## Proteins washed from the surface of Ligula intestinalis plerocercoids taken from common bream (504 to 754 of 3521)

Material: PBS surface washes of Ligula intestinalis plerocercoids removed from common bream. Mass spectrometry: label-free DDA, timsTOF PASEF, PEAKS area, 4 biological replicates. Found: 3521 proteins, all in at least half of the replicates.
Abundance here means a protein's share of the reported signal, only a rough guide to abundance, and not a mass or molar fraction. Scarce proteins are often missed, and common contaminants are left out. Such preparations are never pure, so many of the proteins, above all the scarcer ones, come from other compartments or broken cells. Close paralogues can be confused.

504. pyruvate kinase (SSLN_LOCUS11015) [A0A183T3G7] from Schistocephalus solidus — 0.04%
505. Arp2/3 complex 34 kDa subunit (SSLN_LOCUS7168) [A0A183SSH0] from Schistocephalus solidus — 0.04%
506. EF-hand domain-containing protein (R3I93_000213) [A0AAN9DMU6] from Phoxinus phoxinus — 0.04%
507. UBIQUITIN_CONJUGAT_2 domain-containing protein (SSLN_LOCUS12912) [A0A183T8W4] from Schistocephalus solidus — 0.04%
508. AB hydrolase-1 domain-containing protein (HDID_LOCUS4910) [A0A0R3SIZ7] from Hymenolepis diminuta — 0.04%
509. T-complex protein 1 subunit epsilon (TASK_LOCUS3545) [A0A0R3W1D9] from Taenia asiatica — 0.04%
510. Propionyl-CoA carboxylase beta chain, mitochondrial (SSLN_LOCUS6654) [A0A0V0J2E8] from Schistocephalus solidus — 0.04%
511. Actin, cytoplasmic (DILT_LOCUS5410) [A0A3P7NJJ6] from Dibothriocephalus latus — 0.04%, seen in 3 of 4
512. Rho GDP-dissociation inhibitor 1 (R3I93_001409) [A0AAN9HIM6] from Phoxinus phoxinus — 0.04%
513. T-complex protein 1 subunit delta (R3I93_005729) [A0AAN9H8S9] from Phoxinus phoxinus — 0.04%
514. C1q domain-containing protein (R3I93_014620) [A0AAN9CPL5] from Phoxinus phoxinus — 0.039%, seen in 3 of 4
515. Major vault protein (DILT_LOCUS13551) [A0A3P7M9G1] from Dibothriocephalus latus — 0.039%
516. Clusterin (R3I93_012096) [A0AAN9H4U8] from Phoxinus phoxinus — 0.039%
517. Small ribosomal subunit protein RACK1 (R3I93_014274) [A0AAN9CMT1] from Phoxinus phoxinus — 0.039%
518. UTP--glucose-1-phosphate uridylyltransferase (DILT_LOCUS4960) [A0A3P7NI83] from Dibothriocephalus latus — 0.039%
519. Lysine--tRNA ligase (R3I93_000168) [A0AAN9HHN3] from Phoxinus phoxinus — 0.038%
520. Ubiquitin carboxyl-terminal hydrolase (R3I93_006242) [A0AAN9DA42] from Phoxinus phoxinus — 0.038%
521. 40S ribosomal protein S4 (MCOS_LOCUS2144) [A0A0R3U5X5] from Mesocestoides corti — 0.038%
522. Fibrillar collagen NC1 domain-containing protein (DILT_LOCUS12985) [A0A3P7PHL5] from Dibothriocephalus latus — 0.038%
523. CSD domain-containing protein (R3I93_014028) [A0AAN9H4L3] from Phoxinus phoxinus — 0.038%
524. Tubulin alpha chain (SSLN_LOCUS13983) [A0A183TBY5] from Schistocephalus solidus — 0.038%
525. Cytosol aminopeptidase domain-containing protein (DILT_LOCUS7570) [A0A3P7NRE5] from Dibothriocephalus latus — 0.038%, seen in 3 of 4
526. Coagulation factor VII (R3I93_006588) [A0AAN9DGW2] from Phoxinus phoxinus — 0.038%
527. AAA+ ATPase domain-containing protein (R3I93_017722) [A0AAN9CEV6] from Phoxinus phoxinus — 0.038%
528. Cytochrome c oxidase subunit 2 (Q66TC8) from Abramis brama — 0.038%
529. ribose-5-phosphate isomerase (RPIA) [A0A0V0J3X7] from Schistocephalus solidus — 0.038%
530. Cyclic nucleotide phosphodiesterase catalytic domain-containing protein (R3I93_002007) [A0AAN9DKJ0] from Phoxinus phoxinus — 0.038%
531. Cytochrome c oxidase subunit 2 (COX2) [R9ZQ07] from Abramis brama — 0.037%
532. Actin-related protein 2/3 complex subunit 4 (DILT_LOCUS4031) [A0A3P6U0P0] from Dibothriocephalus latus — 0.037%
533. T-complex protein 1 subunit epsilon (TTAC_LOCUS6094) [A0A0R3WZA3] from Hydatigena taeniaeformis — 0.037%
534. 40S ribosomal protein S4 (TTAC_LOCUS4130) [A0A0R3WTQ3] from Hydatigena taeniaeformis — 0.037%
535. Large ribosomal subunit protein uL29 (R3I93_014341) [A0AAN9CPQ4] from Phoxinus phoxinus — 0.037%
536. Coatomer subunit beta (R3I93_000728) [A0AAN9DN75] from Phoxinus phoxinus — 0.037%
537. Uncharacterized protein (DILT_LOCUS12391) [A0A3P7LTM6] from Dibothriocephalus latus — 0.037%
538. GTP-binding nuclear protein Ran (R3I93_015695) [A0AAN9CPJ3] from Phoxinus phoxinus — 0.037%
539. Alpha-actinin-4 (R3I93_003903) [A0AAN9HD36] from Phoxinus phoxinus — 0.037%
540. Actin-related protein 2/3 complex subunit 3 (DILT_LOCUS12697) [A0A3P7PFQ2] from Dibothriocephalus latus — 0.037%
541. Vta1/callose synthase N-terminal domain-containing protein (DILT_LOCUS19404) [A0A3P7P395] from Dibothriocephalus latus — 0.037%, seen in 3 of 4
542. Uncharacterized protein (DILT_LOCUS192) [A0A3P6QCR0] from Dibothriocephalus latus — 0.037%
543. Dolichyl-diphosphooligosaccharide--protein glycosyltransferase subunit 1 (R3I93_020672) [A0AAN9CAJ1] from Phoxinus phoxinus — 0.037%
544. 6-phosphogluconate dehydrogenase NADP-binding domain-containing protein (DILT_LOCUS14425) [A0A3P7MDR0] from Dibothriocephalus latus — 0.036%
545. T-complex protein 1 subunit epsilon (MCOS_LOCUS1725) [A0A0R3U4X5] from Mesocestoides corti — 0.036%
546. Small ribosomal subunit protein RACK1 (DILT_LOCUS15896) [A0A3P7N9G9] from Dibothriocephalus latus — 0.036%
547. Elongation factor 1-gamma (EF1G) [A0A0X3NTV6] from Schistocephalus solidus — 0.036%
548. Citrate synthase (cs) [A0A288W854] from Squalius carolitertii — 0.036%
549. Cystatin LXN-type domain-containing protein (R3I93_004646) [A0AAN9HEE5] from Phoxinus phoxinus — 0.036%
550. N-acetylglucosamine-6-sulfatase (R3I93_020921) [A0AAN9C8N5] from Phoxinus phoxinus — 0.036%, seen in 3 of 4
551. S-formylglutathione hydrolase (R3I93_005159) [A0AAN9HCC6] from Phoxinus phoxinus — 0.036%
552. Uncharacterized protein (DILT_LOCUS19926) [A0A3P7PIR6] from Dibothriocephalus latus — 0.036%
553. Large ribosomal subunit protein uL18 C-terminal eukaryotes domain-containing protein (DILT_LOCUS7745) [A0A3P7L5I0] from Dibothriocephalus latus — 0.036%
554. Actin (TASK_LOCUS6727) [A0A0R3WBB7] from Taenia asiatica — 0.035%, seen in 3 of 4
555. Peptidase S1 domain-containing protein (DILT_LOCUS8533) [A0A3P7NWZ2] from Dibothriocephalus latus — 0.035%
556. aldehyde dehydrogenase (NAD(+)) (R3I93_021602) [A0AAN9C9Q7] from Phoxinus phoxinus — 0.035%
557. Coatomer subunit beta' (R3I93_007486) [A0AAN9DB88] from Phoxinus phoxinus — 0.035%
558. Actin (SSLN_LOCUS16781) [A0A183TJY3] from Schistocephalus solidus — 0.035%, seen in 2 of 4
559. Annexin (DILT_LOCUS10458) [A0A3P7LSD9] from Dibothriocephalus latus — 0.035%, seen in 3 of 4
560. 60S ribosomal protein L7a (DILT_LOCUS16545) [A0A3P7N4N1] from Dibothriocephalus latus — 0.035%, seen in 3 of 4
561. OBG-type G domain-containing protein (DILT_LOCUS7613) [A0A3P7NTL8] from Dibothriocephalus latus — 0.035%
562. cathepsin X (R3I93_010413) [A0AAN9D4V7] from Phoxinus phoxinus — 0.034%
563. Non-specific serine/threonine protein kinase (DILT_LOCUS3775) [A0A3P6TL30] from Dibothriocephalus latus — 0.034%
564. Aspartyl aminopeptidase (R3I93_009867) [A0AAN9D0N2] from Phoxinus phoxinus — 0.034%
565. UDP-glucose 4-epimerase (DILT_LOCUS9862) [A0A3P7M7E3] from Dibothriocephalus latus — 0.034%
566. Eukaryotic translation elongation factor 1 beta 2 (A0A0F6MV66) from Spirometra erinaceieuropaei — 0.034%
567. Small ribosomal subunit protein RACK1 (I6SCD2) from Spirometra erinaceieuropaei — 0.034%
568. SMB domain-containing protein (R3I93_014866) [A0AAN9H093] from Phoxinus phoxinus — 0.034%
569. Ig-like domain-containing protein (R3I93_001803) [A0AAN9HG78] from Phoxinus phoxinus — 0.034%
570. Actin-related protein 2/3 complex subunit 3 (R3I93_014490) [A0AAN9H125] from Phoxinus phoxinus — 0.034%
571. UBC core domain-containing protein (DILT_LOCUS11238) [A0A3P7LUW6] from Dibothriocephalus latus — 0.034%
572. EF-hand domain-containing protein (DILT_LOCUS1715) [A0A3P6R7C4] from Dibothriocephalus latus — 0.034%
573. Alcohol dehydrogenase-like C-terminal domain-containing protein (DILT_LOCUS4572) [A0A3P7LR91] from Dibothriocephalus latus — 0.034%
574. Large ribosomal subunit protein uL14 (R3I93_001816) [A0AAN9HDY8] from Phoxinus phoxinus — 0.034%
575. Adenylate kinase (KAD) [A0A0V0J550] from Schistocephalus solidus — 0.034%
576. Uncharacterized protein (TR85060) [A0A0X3NWS2] from Schistocephalus solidus — 0.034%, seen in 3 of 4
577. DDE Tnp4 domain-containing protein (A0A183SJD2) from Schistocephalus solidus — 0.034%, seen in 3 of 4
578. Polyadenylate-binding protein (SSLN_LOCUS13039) [A0A3P7EMG7] from Schistocephalus solidus — 0.034%
579. Glycoside hydrolase family 5 domain-containing protein (DILT_LOCUS10526) [A0A3P7LCB3] from Dibothriocephalus latus — 0.034%
580. glutamine--fructose-6-phosphate transaminase (isomerizing) (R3I93_014076) [A0AAN9CR84] from Phoxinus phoxinus — 0.034%
581. Pyruvate kinase (R3I93_009570) [A0AAN9HAY6] from Phoxinus phoxinus — 0.034%
582. H15 domain-containing protein (R3I93_000010) [A0AAN9HHE9] from Phoxinus phoxinus — 0.034%
583. Fascin (R3I93_001662) [A0AAN9HG19] from Phoxinus phoxinus — 0.034%
584. 60S ribosomal protein L7 (SSLN_LOCUS9338) [A0A3P7CUU8] from Schistocephalus solidus — 0.034%, seen in 3 of 4
585. 26S proteasome non-ATPase regulatory subunit 6 (R3I93_020446) [A0AAN9CBW5] from Phoxinus phoxinus — 0.034%
586. Apolipoprotein C-I (R3I93_008989) [A0AAN9D1Y5] from Phoxinus phoxinus — 0.034%
587. Tubulin beta chain (DILT_LOCUS8980) [A0A3P7NWU0] from Dibothriocephalus latus — 0.033%
588. PDZ and LIM domain protein 1 (R3I93_012791) [A0AAN9CYL0] from Phoxinus phoxinus — 0.033%
589. Dolichyl-diphosphooligosaccharide--protein glycosyltransferase subunit 2 (R3I93_020581) [A0AAN9CCA5] from Phoxinus phoxinus — 0.033%
590. Complement C3 (R3I93_005653) [A0AAN9H8Q5] from Phoxinus phoxinus — 0.033%
591. LIM zinc-binding domain-containing protein (HNAJ_LOCUS11766) [A0A0R3TVD2] from Rodentolepis nana — 0.033%
592. AB hydrolase-1 domain-containing protein (TTAC_LOCUS6640) [A0A0R3X0J4] from Hydatigena taeniaeformis — 0.033%
593. Tubulin beta chain (R3I93_010416) [A0AAN9D254] from Phoxinus phoxinus — 0.033%
594. Tubulin beta chain (SSLN_LOCUS19885) [A0A3P7D9Q4] from Schistocephalus solidus — 0.033%
595. Transgelin (TAGL) [A0A0V0J385] from Schistocephalus solidus — 0.033%, seen in 3 of 4
596. Peroxiredoxin-5 (R3I93_014707) [A0AAN9H318] from Phoxinus phoxinus — 0.033%
597. Eukaryotic translation initiation factor 3 subunit B (EIF3B) [A0AAN9DKX5] from Phoxinus phoxinus — 0.033%
598. Uncharacterized protein (DILT_LOCUS4931) [A0A3P7L6A6] from Dibothriocephalus latus — 0.033%
599. Small ribosomal subunit protein uS2 (I6T8V5) from Spirometra erinaceieuropaei — 0.033%
600. Glycerol-3-phosphate dehydrogenase (R3I93_016691) [A0AAN9GYN7] from Phoxinus phoxinus — 0.033%
601. 40S ribosomal protein S4 (EGR_02001) [U6J883] from Echinococcus granulosus — 0.033%
602. Perilipin (R3I93_013543) [A0AAN9CQI5] from Phoxinus phoxinus — 0.033%
603. Small ribosomal subunit protein eS1 (DILT_LOCUS11755) [A0A3P7LGJ4] from Dibothriocephalus latus — 0.033%
604. Glycogen debranching enzyme glucanotransferase domain-containing protein (DILT_LOCUS195) [A0A3P6P2C5] from Dibothriocephalus latus — 0.032%
605. Protein DJ-1 (PARK7) [A0A0X3NU90] from Schistocephalus solidus — 0.032%
606. Cytosolic fatty-acid binding proteins domain-containing protein (R3I93_004516) [A0AAN9DKG5] from Phoxinus phoxinus — 0.032%
607. Heat shock protein 70 (DILT_LOCUS1853) [A0A3P6QJW4] from Dibothriocephalus latus — 0.032%
608. Dihydropteridine reductase (R3I93_015318) [A0AAN9CQX7] from Phoxinus phoxinus — 0.032%
609. Geranylgeranyl transferase type-2 subunit alpha (DILT_LOCUS3126) [A0A3P6UMW0] from Dibothriocephalus latus — 0.032%
610. RRM domain-containing protein (DILT_LOCUS963) [A0A3P6PFN9] from Dibothriocephalus latus — 0.032%
611. Large ribosomal subunit protein uL4 C-terminal domain-containing protein (DILT_LOCUS8069) [A0A3P7LQH8] from Dibothriocephalus latus — 0.032%
612. UBP-type domain-containing protein (DILT_LOCUS15348) [A0A3P7MRG4] from Dibothriocephalus latus — 0.032%
613. 60S ribosomal protein L23a (RL23A) [A0A0X3NLN6] from Schistocephalus solidus — 0.032%
614. Cytochrome c oxidase subunit 2 (COII) [A0A1Q2T8U1] from Hemitremia flammea — 0.032%
615. UDP-glucose 6-dehydrogenase (R3I93_006227) [A0AAN9DD83] from Phoxinus phoxinus — 0.032%
616. 15-hydroxyprostaglandin dehydrogenase (R3I93_014903) [A0AAN9CUF6] from Phoxinus phoxinus — 0.032%
617. 40S ribosomal protein S14 (DILT_LOCUS12778) [A0A3P7LZ88] from Dibothriocephalus latus — 0.032%
618. Serpin domain-containing protein (DILT_LOCUS10997) [A0A3P7PB18] from Dibothriocephalus latus — 0.032%, seen in 2 of 4
619. Microtubule-associated protein futsch (FUTSC) [A0A0X3P7E4] from Schistocephalus solidus — 0.032%
620. Tubulin beta chain (R3I93_014131) [A0AAN9H1I4] from Phoxinus phoxinus — 0.031%
621. Polyadenylate-binding protein 1 (PABP1) [A0A0X3PSB0] from Schistocephalus solidus — 0.031%
622. Calponin-homology (CH) domain-containing protein (DILT_LOCUS4658) [A0A3P7LAI0] from Dibothriocephalus latus — 0.031%
623. Unconventional myosin-Ic (R3I93_004255) [A0AAN9DJX3] from Phoxinus phoxinus — 0.031%, seen in 3 of 4
624. T-complex protein 1 subunit delta (SSLN_LOCUS309) [A0A183S7W1] from Schistocephalus solidus — 0.031%
625. Non-selective voltage-gated ion channel VDAC2 (R3I93_013034) [A0AAN9CW25] from Phoxinus phoxinus — 0.031%
626. Amine oxidase (R3I93_013468) [A0AAN9H255] from Phoxinus phoxinus — 0.031%
627. Small ribosomal subunit protein uS13 (A0A067XIP2) from Spirometra erinaceieuropaei — 0.031%
628. Calcyphosin-like protein (CAPSL) [A0A0X3P829] from Schistocephalus solidus — 0.031%
629. Trifunctional enzyme subunit beta, mitochondrial (R3I93_012214) [A0AAN9H727] from Phoxinus phoxinus — 0.031%
630. SH3 domain-binding glutamic acid-rich-like protein (R3I93_015745) [A0AAN9CPN1] from Phoxinus phoxinus — 0.031%
631. RRM domain-containing protein (R3I93_021543) [A0AAN9C8T3] from Phoxinus phoxinus — 0.031%
632. Filamin (DILT_LOCUS13172) [A0A3P7LNN9] from Dibothriocephalus latus — 0.031%
633. PDZ and LIM domain protein Zasp (ZASP) [A0A0X3PQZ5] from Schistocephalus solidus — 0.031%
634. PDZ domain-containing protein (DILT_LOCUS6198) [A0A3P7LER9] from Dibothriocephalus latus — 0.031%
635. 26S proteasome non-ATPase regulatory subunit 8 (R3I93_008470) [A0AAN9D469] from Phoxinus phoxinus — 0.031%
636. 72 kDa type IV collagenase (R3I93_000566) [A0AAN9DMR4] from Phoxinus phoxinus — 0.03%
637. LIM zinc-binding domain-containing protein (DILT_LOCUS16084) [A0A3P7QP77] from Dibothriocephalus latus — 0.03%
638. RRM domain-containing protein (R3I93_019000) [A0AAN9GVL8] from Phoxinus phoxinus — 0.03%
639. Peptidyl-prolyl cis-trans isomerase (R3I93_018282) [A0AAN9GXB9] from Phoxinus phoxinus — 0.03%
640. Exportin-2 (R3I93_020658) [A0AAN9CC10] from Phoxinus phoxinus — 0.03%, seen in 3 of 4
641. FAS1 domain-containing protein (DILT_LOCUS7325) [A0A3P7L4A9] from Dibothriocephalus latus — 0.03%
642. 26S proteasome non-ATPase regulatory subunit 2 (TR69008) [A0A0X3PD53] from Schistocephalus solidus — 0.03%
643. RRM domain-containing protein (R3I93_015232) [A0AAN9CMG8] from Phoxinus phoxinus — 0.03%
644. Myosin motor domain-containing protein (DILT_LOCUS17362) [A0A3P7R0D2] from Dibothriocephalus latus — 0.03%
645. STI1 domain-containing protein (R3I93_002184) [A0AAN9DK01] from Phoxinus phoxinus — 0.03%
646. Profilin (R3I93_006939) [A0AAN9HA73] from Phoxinus phoxinus — 0.03%
647. peptidylprolyl isomerase (R3I93_009719) [A0AAN9CYA8] from Phoxinus phoxinus — 0.03%
648. Eukaryotic translation initiation factor 3 subunit L (EIF3L) [A0AAN9H305] from Phoxinus phoxinus — 0.03%
649. Proteasome subunit alpha type-6 (DILT_LOCUS6278) [A0A3P7LF14] from Dibothriocephalus latus — 0.03%
650. Large ribosomal subunit protein eL38 (R3I93_018212) [A0AAN9CHQ8] from Phoxinus phoxinus — 0.03%
651. type I protein arginine methyltransferase (R3I93_001860) [A0AAN9HGM4] from Phoxinus phoxinus — 0.03%
652. protein-synthesizing GTPase (R3I93_022071) [A0AAN9C789] from Phoxinus phoxinus — 0.029%
653. 40S ribosomal protein S24 (DILT_LOCUS185) [A0A3P6P288] from Dibothriocephalus latus — 0.029%, seen in 3 of 4
654. Small ribosomal subunit protein RACK1 (SSLN_LOCUS20114) [A0A183TUG6] from Schistocephalus solidus — 0.029%
655. serine--tRNA ligase (R3I93_018964) [A0AAN9GVX9] from Phoxinus phoxinus — 0.029%
656. IMP dehydrogenase (SSLN_LOCUS3844) [A0A183SHZ6] from Schistocephalus solidus — 0.029%, seen in 3 of 4
657. Troponin T (DILT_LOCUS7744) [A0A3P7LLY4] from Dibothriocephalus latus — 0.029%, seen in 3 of 4
658. Glutaredoxin-1 (R3I93_014418) [A0AAN9CN59] from Phoxinus phoxinus — 0.029%
659. Anterior gradient protein 2 homolog (R3I93_016100) [A0AAN9CK99] from Phoxinus phoxinus — 0.029%
660. Twitchin (DILT_LOCUS2988) [A0A3P6ULH0] from Dibothriocephalus latus — 0.028%
661. Peptidase M24 domain-containing protein (DILT_LOCUS17781) [A0A3P7REL3] from Dibothriocephalus latus — 0.028%, seen in 3 of 4
662. Small ribosomal subunit protein eS28 (R3I93_007150) [A0AAN9D7C3] from Phoxinus phoxinus — 0.028%, seen in 3 of 4
663. Cold shock domain-containing protein CG9705 (TR17781) [A0A0X3Q6S5] from Schistocephalus solidus — 0.028%
664. Plectin/eS10 N-terminal domain-containing protein (DILT_LOCUS3454) [A0A3P6UV78] from Dibothriocephalus latus — 0.028%, seen in 3 of 4
665. C2 domain-containing protein (DILT_LOCUS5454) [A0A3P7LG29] from Dibothriocephalus latus — 0.028%, seen in 3 of 4
666. 60S ribosomal protein L36 (R3I93_016791) [A0AAN9CGG3] from Phoxinus phoxinus — 0.028%
667. Citrate synthase (R3I93_018956) [A0AAN9CJG7] from Phoxinus phoxinus — 0.028%
668. Phosphatase PP2A regulatory subunit A/Splicing factor 3B subunit 1-like HEAT repeat domain-containing protein (R3I93_003615) [A0AAN9HI85] from Phoxinus phoxinus — 0.028%
669. Histone H2A (DILT_LOCUS12702) [A0A3P7MG21] from Dibothriocephalus latus — 0.028%
670. Histone H2A (R3I93_000295) [A0AAN9HHF5] from Phoxinus phoxinus — 0.028%
671. ADP/ATP translocase (R3I93_003708) [A0AAN9HD85] from Phoxinus phoxinus — 0.028%
672. Glucose-6-phosphate 1-dehydrogenase (G6PD) [A0A0X3PFL9] from Schistocephalus solidus — 0.028%
673. 40S ribosomal protein S4 (HDID_LOCUS9746) [A0A0R3SVW0] from Hymenolepis diminuta — 0.028%
674. Proteasome subunit beta (DILT_LOCUS3497) [A0A3P6TEZ6] from Dibothriocephalus latus — 0.028%
675. pancreatic elastase II (R3I93_013598) [A0AAN9CVB2] from Phoxinus phoxinus — 0.028%
676. protein disulfide-isomerase (R3I93_022171) [A0AAN9C805] from Phoxinus phoxinus — 0.028%
677. Proteasome subunit alpha type (R3I93_011777) [A0AAN9CUF4] from Phoxinus phoxinus — 0.027%
678. Large ribosomal subunit protein uL11 (SSLN_LOCUS9111) [A0A183SY13] from Schistocephalus solidus — 0.027%
679. Annexin (R3I93_022196) [A0AAN9C7E9] from Phoxinus phoxinus — 0.027%
680. Small ribosomal subunit protein uS13 (SSLN_LOCUS7468) [A0A183STC0] from Schistocephalus solidus — 0.027%
681. Complement C3 (R3I93_005648) [A0AAN9DAS4] from Phoxinus phoxinus — 0.027%
682. HMG box domain-containing protein (R3I93_014897) [A0AAN9CQZ5] from Phoxinus phoxinus — 0.027%
683. F5/8 type C domain-containing protein (R3I93_015859) [A0AAN9GYE1] from Phoxinus phoxinus — 0.027%
684. 6-phosphofructokinase (DILT_LOCUS18765) [A0A3P7P0L9] from Dibothriocephalus latus — 0.027%
685. EF-hand domain-containing protein (DILT_LOCUS8250) [A0A3P7NU00] from Dibothriocephalus latus — 0.027%
686. Paramyosin (SSLN_LOCUS13279) [A0A183T9Y1] from Schistocephalus solidus — 0.027%
687. Fumarylacetoacetase-like C-terminal domain-containing protein (R3I93_013916) [A0AAN9CQW0] from Phoxinus phoxinus — 0.027%
688. Hexose-6-phosphate dehydrogenase (glucose 1-dehydrogenase) (R3I93_010352) [A0AAN9D259] from Phoxinus phoxinus — 0.027%, seen in 3 of 4
689. glycogenin glucosyltransferase (TASK_LOCUS9565) [A0A0R3WFC1] from Taenia asiatica — 0.027%
690. Vacuolar protein sorting-associated protein 35 (R3I93_000459) [A0AAN9HI15] from Phoxinus phoxinus — 0.027%, seen in 3 of 4
691. AAA+ ATPase domain-containing protein (R3I93_011796) [A0AAN9CWK7] from Phoxinus phoxinus — 0.027%
692. MPN domain-containing protein (R3I93_000166) [A0AAN9HEZ3] from Phoxinus phoxinus — 0.027%
693. Epstein-Barr virus induced 3 (R3I93_007513) [A0AAN9D6E6] from Phoxinus phoxinus — 0.027%
694. Stathmin (DILT_LOCUS11903) [A0A3P7P7H8] from Dibothriocephalus latus — 0.027%
695. Obg-like ATPase 1 (SSLN_LOCUS7015) [A0A183SS17] from Schistocephalus solidus — 0.027%
696. Small ribosomal subunit protein uS19 (RS15) [A0A0X3PPD2] from Schistocephalus solidus — 0.027%, seen in 3 of 4
697. 2-amino-3-ketobutyrate coenzyme A ligase (KBL) [A0A0V0J392] from Schistocephalus solidus — 0.027%
698. 10-formyltetrahydrofolate dehydrogenase (R3I93_009931) [A0AAN9D0U7] from Phoxinus phoxinus — 0.027%
699. Cystatin fetuin-B-type domain-containing protein (R3I93_017472) [A0AAN9GYZ4] from Phoxinus phoxinus — 0.026%
700. T-complex protein 1 subunit eta (TCPH) [A0A0V0J726] from Schistocephalus solidus — 0.026%
701. Small ribosomal subunit protein uS12 (R3I93_020083) [A0AAN9CAJ9] from Phoxinus phoxinus — 0.026%
702. C1q domain-containing protein (R3I93_014621) [A0AAN9H1B8] from Phoxinus phoxinus — 0.026%
703. peptidylprolyl isomerase (R3I93_012310) [A0AAN9CXT1] from Phoxinus phoxinus — 0.026%
704. Arp2/3 complex 34 kDa subunit (DILT_LOCUS678) [A0A3P6PT22] from Dibothriocephalus latus — 0.026%
705. Cell division control protein 42 homolog (DILT_LOCUS9878) [A0A3P7LQV5] from Dibothriocephalus latus — 0.026%
706. H(+)-transporting two-sector ATPase (R3I93_022009) [A0AAN9GRQ1] from Phoxinus phoxinus — 0.026%
707. Large ribosomal subunit protein eL33 (R3I93_008492) [A0AAN9D5K1] from Phoxinus phoxinus — 0.026%, seen in 3 of 4
708. Glutathione S-transferase LANCL1 (R3I93_006491) [A0AAN9DBN3] from Phoxinus phoxinus — 0.026%
709. ribose-5-phosphate isomerase (DILT_LOCUS11274) [A0A3P7LWN9] from Dibothriocephalus latus — 0.026%
710. Actin-related protein 2/3 complex subunit 4 (ARPC4) [A0A0X3NRV1] from Schistocephalus solidus — 0.026%
711. Cytochrome c oxidase subunit 2 (COX2) [A0A0M5IFZ8] from Pseudaspius leptocephalus — 0.026%, seen in 3 of 4
712. Dynein light chain (SSLN_LOCUS2545) [A0A183SE97] from Schistocephalus solidus — 0.026%
713. SAP domain-containing protein (DILT_LOCUS10953) [A0A3P7P4D6] from Dibothriocephalus latus — 0.026%, seen in 3 of 4
714. UTP--glucose-1-phosphate uridylyltransferase (SSLN_LOCUS8833) [A0A183SX85] from Schistocephalus solidus — 0.025%
715. Elongation factor 1-beta (R3I93_009851) [A0AAN9D107] from Phoxinus phoxinus — 0.025%
716. Importin N-terminal domain-containing protein (DILT_LOCUS7767) [A0A3P7P1X5] from Dibothriocephalus latus — 0.025%
717. Ribosome receptor lysine/proline rich domain-containing protein (R3I93_012631) [A0AAN9CY84] from Phoxinus phoxinus — 0.025%
718. UBC core domain-containing protein (R3I93_002726) [A0AAN9DGI8] from Phoxinus phoxinus — 0.025%
719. PCI domain-containing protein (R3I93_009918) [A0AAN9D0S9] from Phoxinus phoxinus — 0.025%
720. Glutathione S-transferase omega (R3I93_012813) [A0AAN9CSP7] from Phoxinus phoxinus — 0.025%
721. Rab GDP dissociation inhibitor (TR155559) [A0A0V0J8Z9] from Schistocephalus solidus — 0.025%
722. UMP-CMP kinase 2 (KCY2) [A0A0X3NVZ7] from Schistocephalus solidus — 0.025%, seen in 3 of 4
723. 40S ribosomal protein S6 (DILT_LOCUS12747) [A0A3P7PFU6] from Dibothriocephalus latus — 0.025%
724. Uncharacterized protein (DILT_LOCUS9802) [A0A3P7M782] from Dibothriocephalus latus — 0.025%, seen in 3 of 4
725. IF rod domain-containing protein (R3I93_013335) [A0AAN9H212] from Phoxinus phoxinus — 0.025%
726. Heat shock protein 70 (TASK_LOCUS8767) [A0A0R3WDC9] from Taenia asiatica — 0.025%, seen in 2 of 4
727. SAP domain-containing protein (TR124013) [A0A0X3P415] from Schistocephalus solidus — 0.025%, seen in 3 of 4
728. T-complex protein 1 subunit epsilon (HDID_LOCUS10486) [A0A0R3SXK6] from Hymenolepis diminuta — 0.025%
729. T-complex protein 1 subunit epsilon (HNAJ_LOCUS1185) [A0A0R3T2L4] from Rodentolepis nana — 0.025%
730. Olfactomedin-like domain-containing protein (R3I93_022679) [A0AAN9C5Q6] from Phoxinus phoxinus — 0.024%
731. Large ribosomal subunit protein uL18 C-terminal eukaryotes domain-containing protein (R3I93_010065) [A0AAN9CZF4] from Phoxinus phoxinus — 0.024%
732. Stress-induced-phosphoprotein 1 (R3I93_003695) [A0AAN9DHM8] from Phoxinus phoxinus — 0.024%
733. Apolipoprotein D (R3I93_021900) [A0AAN9CBX3] from Phoxinus phoxinus — 0.024%
734. Small ribosomal subunit protein uS5 (SSLN_LOCUS9484) [A0A0V0J8X3] from Schistocephalus solidus — 0.024%
735. Peptidyl-prolyl cis-trans isomerase (R3I93_005605) [A0AAN9HB75] from Phoxinus phoxinus — 0.024%
736. Obg-like ATPase 1 (OLA1) [A0AAN9H4N8] from Phoxinus phoxinus — 0.024%
737. 3-hydroxyanthranilate 3,4-dioxygenase (HAAO) [A0AAN9CX56] from Phoxinus phoxinus — 0.024%
738. NAC-A/B domain-containing protein (TR106992) [A0A0V0JB33] from Schistocephalus solidus — 0.024%
739. Uncharacterized protein (DILT_LOCUS18841) [A0A3P7RG91] from Dibothriocephalus latus — 0.024%
740. Fibrillar collagen NC1 domain-containing protein (SSLN_LOCUS7576) [A0A183STM8] from Schistocephalus solidus — 0.024%
741. Activated RNA polymerase II transcriptional coactivator p15 (R3I93_021420) [A0AAN9GTS0] from Phoxinus phoxinus — 0.024%
742. DJ-1/PfpI domain-containing protein (R3I93_015773) [A0AAN9H291] from Phoxinus phoxinus — 0.024%
743. glutathione transferase (GST28) [A0A0V0JB34] from Schistocephalus solidus — 0.024%, seen in 3 of 4
744. D-3-phosphoglycerate dehydrogenase (R3I93_005465) [A0AAN9HD05] from Phoxinus phoxinus — 0.024%
745. Peptidase M14 carboxypeptidase A domain-containing protein (R3I93_018112) [A0AAN9CIZ5] from Phoxinus phoxinus — 0.024%
746. Dolichyl-diphosphooligosaccharide--protein glycosyltransferase subunit 1 (rpn1) [A0A3G5BMI5] from Pimephales promelas — 0.024%
747. Eukaryotic translation initiation factor 3 subunit E (EIF3E) [A0AAN9D1Z8] from Phoxinus phoxinus — 0.024%
748. ADP/ATP translocase (DILT_LOCUS16676) [A0A3P7NL12] from Dibothriocephalus latus — 0.024%
749. 3'(2'),5'-bisphosphate nucleotidase 1 (R3I93_011808) [A0AAN9CXA1] from Phoxinus phoxinus — 0.024%
750. Amidohydrolase-related domain-containing protein (R3I93_021361) [A0AAN9CA73] from Phoxinus phoxinus — 0.024%
751. Ferritin (R3I93_001871) [A0AAN9DJQ0] from Phoxinus phoxinus — 0.023%
752. Arp2/3 complex 34 kDa subunit (DILT_LOCUS10010) [A0A3P7P017] from Dibothriocephalus latus — 0.023%
753. ADP-ribosylation factor (DILT_LOCUS6471) [A0A3P7LB31] from Dibothriocephalus latus — 0.023%
754. Four and a half LIM domains protein 2 (SSLN_LOCUS3219) [A0A0X3PAF9] from Schistocephalus solidus — 0.023%